# Gallus gallus RRM domain-containing protein (RBM7) [F1NGK7]

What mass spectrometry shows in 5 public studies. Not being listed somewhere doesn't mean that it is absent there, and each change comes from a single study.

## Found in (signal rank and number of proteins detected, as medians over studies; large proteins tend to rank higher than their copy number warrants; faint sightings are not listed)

• chondrogenic micromass culture	#2400 of 5900 (1 study)
• DT40 cells	#2300 of 5100 (2 studies, 2300 to 2400)
• bursa of Fabricius (Gallus gallus with Reticuloendotheliosis virus)	#3600 of 5600 (1 study)

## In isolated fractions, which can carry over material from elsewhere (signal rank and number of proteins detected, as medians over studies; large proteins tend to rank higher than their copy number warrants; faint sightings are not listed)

• DT40 cells, chromatin	#1200 of 4200 (1 study)

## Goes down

• chondrogenic micromass cultures from chicken embryonic limb bud chondroprogenitor cells; day 15 vs day 1 of chondrogenic culture: 2.8× (n=3)
• chondrogenic micromass cultures from chicken embryonic limb bud chondroprogenitor cells; day 6 vs day 1 of chondrogenic culture: 2.4× (n=3)

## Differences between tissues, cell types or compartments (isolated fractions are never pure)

• Gallus gallus embryo cells; migrasomes (collagen) vs cell body: 2.1× lower (n=3)
• Gallus gallus embryo cells; migrasomes (trypsin) vs cell body: 2.3× lower (n=2)